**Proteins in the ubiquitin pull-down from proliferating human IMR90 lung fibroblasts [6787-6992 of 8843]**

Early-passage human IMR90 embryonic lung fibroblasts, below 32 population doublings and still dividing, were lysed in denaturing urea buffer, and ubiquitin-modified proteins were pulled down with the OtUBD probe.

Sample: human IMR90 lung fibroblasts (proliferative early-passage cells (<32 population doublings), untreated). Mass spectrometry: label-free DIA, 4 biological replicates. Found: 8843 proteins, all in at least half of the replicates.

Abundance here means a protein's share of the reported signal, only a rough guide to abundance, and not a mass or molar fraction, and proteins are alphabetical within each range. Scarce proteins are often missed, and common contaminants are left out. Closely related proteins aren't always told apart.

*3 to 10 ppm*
gene,accession,description
A0A6Q8PF18,A0A6Q8PF18,Tripartite motif-containing protein 2
ACAD8,Q9UKU7,"Isobutyryl-CoA dehydrogenase, mitochondrial"
AMPD3,Q01432,AMP deaminase 3
ANKRD54,Q6NXT1,Ankyrin repeat domain-containing protein 54
B4GALT3,O60512,"Beta-1,4-galactosyltransferase 3"
BRD7,Q9NPI1,Bromodomain-containing protein 7
C2CD2,Q9Y426,C2 domain-containing protein 2
C6orf47,O95873,Uncharacterized protein C6orf47
CNNM4,Q6P4Q7,Metal transporter CNNM4
COQ5,Q5HYK3,"2-methoxy-6-polyprenyl-1,4-benzoquinol methylase, mitochondrial"
EGR1,P18146,Early growth response protein 1
ENC1,O14682,Ectoderm-neural cortex protein 1
FBXL20,Q96IG2,F-box/LRR-repeat protein 20
FBXW5,Q969U6,F-box/WD repeat-containing protein 5
FBXW9,Q5XUX1,F-box/WD repeat-containing protein 9
FPGT,O14772,Fucose-1-phosphate guanylyltransferase
FUCA1,P04066,Tissue alpha-L-fucosidase
GALC,P54803,Galactocerebrosidase
GMEB1,Q9Y692,Glucocorticoid modulatory element-binding protein 1
HAUS5,O94927,HAUS augmin-like complex subunit 5
IQCB1,Q15051,IQ calmodulin-binding motif-containing protein 1
KIAA0930,Q6ICG6,Uncharacterized protein KIAA0930
MIGA1,A0A2R8YF99,Mitoguardin 1
MPV17L2,Q567V2,Mpv17-like protein 2
NOL3,H3BM67,Nucleolar protein 3
PEX6,Q13608,Peroxisomal ATPase PEX6
PGS1,Q32NB8,"CDP-diacylglycerol--glycerol-3-phosphate 3-phosphatidyltransferase, mitochondrial"
PLEKHA6,Q9Y2H5,Pleckstrin homology domain-containing family A member 6
POU2F1,P14859,"POU domain, class 2, transcription factor 1"
RAB30,Q15771,Ras-related protein Rab-30
RAD51,Q06609,DNA repair protein RAD51 homolog 1
RBMX2,Q9Y388,"RNA-binding motif protein, X-linked 2"
RNPC3,Q96LT9,RNA-binding region-containing protein 3
RSBN1,Q5VWQ0,Lysine-specific demethylase 9
SCN9A,Q15858,Sodium channel protein type 9 subunit alpha
SLC35D1,Q9NTN3,Nucleotide sugar transporter SLC35D1
SMYD2,Q9NRG4,N-lysine methyltransferase SMYD2
SRPX,P78539,Sushi repeat-containing protein SRPX
SVIP,Q8NHG7,Small VCP/p97-interacting protein
TMEM184B,Q9Y519,Transmembrane protein 184B
TMT1A,Q9H8H3,Thiol S-methyltransferase TMT1A
TPRN,Q4KMQ1,Taperin
TRNAU1AP,Q9NX07,tRNA selenocysteine 1-associated protein 1
ZNF609,O15014,Zinc finger protein 609
ZNF768,Q9H5H4,Zinc finger protein 768

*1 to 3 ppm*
gene,protein id,protein
A0A1W2PQ13,A0A1W2PQ13,Major facilitator superfamily domain containing 14A
ACTB,A0A2R8Y793,Actin beta
ADAM15,Q13444,Disintegrin and metalloproteinase domain-containing protein 15
ADAT3,Q96EY9,Probable inactive tRNA-specific adenosine deaminase-like protein 3
ADGRL2,O95490,Adhesion G protein-coupled receptor L2
AEN,Q8WTP8,Apoptosis-enhancing nuclease
AHR,P35869,Aryl hydrocarbon receptor
ALKBH6,Q3KRA9,Probable RNA/DNA demethylase ALKBH6
ALS2,Q96Q42,Alsin
AP5M1,Q9H0R1,AP-5 complex subunit mu-1
ARHGAP11A,Q6P4F7,Rho GTPase-activating protein 11A
ARID4B,Q4LE39,AT-rich interactive domain-containing protein 4B
ATF6,A0A7P0T9H5,Activating transcription factor 6
ATP11A,P98196,Phospholipid-transporting ATPase IH
ATP9B,O43861,Probable phospholipid-transporting ATPase IIB
BAP1,Q92560,Ubiquitin carboxyl-terminal hydrolase BAP1
BCAS3,Q9H6U6,BCAS3 microtubule associated cell migration factor
BCL7A,Q4VC05,B-cell CLL/lymphoma 7 protein family member A
BDNF,P23560,Neurotrophic factor BDNF precursor form
BLZF1,Q9H2G9,Golgin-45
BORCS6,Q96GS4,BLOC-1-related complex subunit 6
BRF1,Q92994,Transcription factor IIIB 90 kDa subunit
C14orf119,Q9NWQ9,Uncharacterized protein C14orf119
CACNB3,P54284,Voltage-dependent L-type calcium channel subunit beta-3
CCT6B,Q92526,T-complex protein 1 subunit zeta-2
CENPC,Q03188,Centromere protein C
CHPT1,Q8WUD6,Cholinephosphotransferase 1
CINP,Q9BW66,Cyclin-dependent kinase 2-interacting protein
CISD3,P0C7P0,"CDGSH iron-sulfur domain-containing protein 3, mitochondrial"
COA7,Q96BR5,Cytochrome c oxidase assembly factor 7
COMTD1,Q86VU5,Catechol O-methyltransferase domain-containing protein 1
CRADD,P78560,Death domain-containing protein CRADD
CUEDC1,Q9NWM3,CUE domain-containing protein 1
CUSTOS,Q96C57,Protein CUSTOS
CYGB,Q8WWM9,Cytoglobin
CYSTM1,Q9H1C7,Cysteine-rich and transmembrane domain-containing protein 1
DCLK2,Q8N568,Serine/threonine-protein kinase DCLK2
DDX19B,Q9UMR2,ATP-dependent RNA helicase DDX19B
DIRAS1,O95057,GTP-binding protein Di-Ras1
DMD,P11532,Dystrophin
DOT1L,Q8TEK3,"Histone-lysine N-methyltransferase, H3 lysine-79 specific"
DPH2,Q9BQC3,2-(3-amino-3-carboxypropyl)histidine synthase subunit 2
DPYD,Q12882,Dihydropyrimidine dehydrogenase [NADP(+)]
DSN1,Q9H410,Kinetochore-associated protein DSN1 homolog
DUSP10,Q9Y6W6,Dual specificity protein phosphatase 10
EDRF1,Q3B7T1,Erythroid differentiation-related factor 1
ELK3,P41970,ETS domain-containing protein Elk-3
EVL,Q9UI08,Ena/VASP-like protein
EYA4,O95677,Protein phosphatase EYA4
F13A1,P00488,Coagulation factor XIII A chain
FAM234B,A2RU67,Protein FAM234B
FAM89B,Q8N5H3,Leucine repeat adapter protein 25
FASTKD3,Q14CZ7,"FAST kinase domain-containing protein 3, mitochondrial"
FLCN,Q8NFG4,Folliculin
FUOM,A2VDF0,Fucose mutarotase
GMEB2,Q9UKD1,Glucocorticoid modulatory element-binding protein 2
GNPTG,Q9UJJ9,N-acetylglucosamine-1-phosphotransferase subunit gamma
GPAM,Q9HCL2,"Glycerol-3-phosphate acyltransferase 1, mitochondrial"
GRAMD2B,Q96HH9,GRAM domain-containing protein 2B
H3-3A,P84243,Histone H3.3
H3BMM0,H3BMM0,Ubiquitin-conjugating enzyme E2 W
HAUS3,Q68CZ6,HAUS augmin-like complex subunit 3
HDAC4,P56524,Histone deacetylase 4
HMBOX1,Q6NT76,Homeobox-containing protein 1
HMGN3,Q15651,High mobility group nucleosome-binding domain-containing protein 3
IFFO1,Q0D2I5,Non-homologous end joining factor IFFO1
IFT52,Q9Y366,Intraflagellar transport protein 52 homolog
IL13RA1,P78552,Interleukin-13 receptor subunit alpha-1
IL32,P24001,Interleukin-32
INO80,Q9ULG1,Chromatin-remodeling ATPase INO80
INTS12,Q96CB8,Integrator complex subunit 12
IRF6,O14896,Interferon regulatory factor 6
KATNIP,O60303,Katanin-interacting protein
KBTBD7,Q8WVZ9,Kelch repeat and BTB domain-containing protein 7
KIAA0319L,Q8IZA0,Dyslexia-associated protein KIAA0319-like protein
KIAA1143,Q96AT1,Uncharacterized protein KIAA1143
KMT2A,Q03164,Histone-lysine N-methyltransferase 2A
LIN7A,O14910,Protein lin-7 homolog A
LMO4,P61968,LIM domain transcription factor LMO4
LOXL1,Q08397,Lysyl oxidase homolog 1
LPIN3,Q9BQK8,Phosphatidate phosphatase LPIN3
MAFG,O15525,Transcription factor MafG
MAPK12,P53778,Mitogen-activated protein kinase 12
MAST3,O60307,Microtubule-associated serine/threonine-protein kinase 3
MBIP,Q9NS73,MAP3K12-binding inhibitory protein 1
MBTPS1,Q14703,Membrane-bound transcription factor site-1 protease
MED28,Q9H204,Mediator of RNA polymerase II transcription subunit 28
MFAP3,P55082,Microfibril-associated glycoprotein 3
MIDN,Q504T8,Midnolin
MT-ND3,P03897,NADH-ubiquinone oxidoreductase chain 3
MTERF4,Q7Z6M4,"Transcription termination factor 4, mitochondrial"
MTO1,Q9Y2Z2,"5-taurinomethyluridine-[tRNA] synthase subunit MTO1, mitochondrial"
MYBL1,P10243,Myb-related protein A
NAALADL2,Q58DX5,Inactive N-acetylated-alpha-linked acidic dipeptidase-like protein 2
NEURL4,Q96JN8,Neuralized-like protein 4
NHLRC3,Q5JS37,NHL repeat-containing protein 3
NOL4L,A0A087X0N3,Nucleolar protein 4 like
NRBP2,Q9NSY0,Nuclear receptor-binding protein 2
NXT1,Q9UKK6,NTF2-related export protein 1
ORMDL1,Q9P0S3,ORM1-like protein 1
OSBPL6,Q9BZF3,Oxysterol-binding protein-related protein 6
PAFAH2,Q99487,"Platelet-activating factor acetylhydrolase 2, cytoplasmic"
PAQR7,Q86WK9,Membrane progestin receptor alpha
PARL,Q9H300,"Presenilin-associated rhomboid-like protein, mitochondrial"
PBLD,P30039,Phenazine biosynthesis-like domain-containing protein
PEX12,O00623,Peroxisome assembly protein 12
PEX26,Q7Z412,Peroxisome assembly protein 26
PHYH,O14832,"Phytanoyl-CoA dioxygenase, peroxisomal"
POLK,Q9UBT6,DNA polymerase kappa
PRICKLE2,Q7Z3G6,Prickle-like protein 2
PSG5,M0R1G9,Pregnancy specific beta-1-glycoprotein 5
PTTG1,O95997,Securin
PUS7L,Q9H0K6,Pseudouridylate synthase PUS7L
RAB3A,P20336,Ras-related protein Rab-3A
RAD51AP1,Q96B01,RAD51-associated protein 1
RASSF1,Q9NS23,Ras association domain-containing protein 1
RFX5,P48382,DNA-binding protein RFX5
RGMB,Q6NW40,Repulsive guidance molecule B
RNF41,Q9H4P4,E3 ubiquitin-protein ligase NRDP1
RNFT1,Q5M7Z0,E3 ubiquitin-protein ligase RNFT1
RPUSD4,Q96CM3,"Pseudouridylate synthase RPUSD4, mitochondrial"
RTKN,Q9BST9,Rhotekin
RXRA,P19793,Retinoic acid receptor RXR-alpha
RYBP,Q8N488,RING1 and YY1-binding protein
S1PR2,O95136,Sphingosine 1-phosphate receptor 2
SCAI,Q8N9R8,Protein SCAI
SCYL3,Q8IZE3,Protein-associating with the carboxyl-terminal domain of ezrin
SEPHS2,Q99611,"Selenide, water dikinase 2"
SESTD1,Q86VW0,SEC14 domain and spectrin repeat-containing protein 1
SIX4,Q9UIU6,Homeobox protein SIX4
SLBP,Q14493,Histone RNA hairpin-binding protein
SLC25A15,Q9Y619,Mitochondrial ornithine transporter 1
SLC36A4,Q6YBV0,Neutral amino acid uniporter 4
SLC9A8,Q9Y2E8,Sodium/hydrogen exchanger 8
SNX11,Q9Y5W9,Sorting nexin-11
SNX21,Q969T3,Sorting nexin-21
SNX25,A0A494C0S0,Sorting nexin 25
SP2,Q02086,Transcription factor Sp2
SPTBN2,O15020,"Spectrin beta chain, non-erythrocytic 2"
TCF4,P15884,Transcription factor 4
TGIF1,Q15583,Homeobox protein TGIF1
TIMM10B,Q9Y5J6,Mitochondrial import inner membrane translocase subunit Tim10 B
TMEM131L,A2VDJ0,Transmembrane protein 131-like
TMEM220,Q6QAJ8,Transmembrane protein 220
TRAPPC9,Q96Q05,Trafficking protein particle complex subunit 9
TRIM41,Q8WV44,E3 ubiquitin-protein ligase TRIM41
TRIM65,Q6PJ69,E3 ubiquitin-protein ligase TRIM65
TRO,Q12816,Trophinin
TTC21B,Q7Z4L5,Tetratricopeptide repeat protein 21B
UBOX5,O94941,RING finger protein 37
UIMC1,Q96RL1,BRCA1-A complex subunit RAP80
VPS37C,A5D8V6,Vacuolar protein sorting-associated protein 37C
WDFY2,Q96P53,WD repeat and FYVE domain-containing protein 2
WDR81,Q562E7,WD repeat-containing protein 81
ZBED1,O96006,E3 SUMO-protein ligase ZBED1
ZBTB1,Q9Y2K1,Zinc finger and BTB domain-containing protein 1
ZDHHC3,Q9NYG2,Palmitoyltransferase ZDHHC3
ZFAND5,O76080,AN1-type zinc finger protein 5
ZFYVE27,Q5T4F4,Protrudin
ZMIZ2,Q8NF64,Zinc finger MIZ domain-containing protein 2
ZNF512B,Q96KM6,Zinc finger protein 512B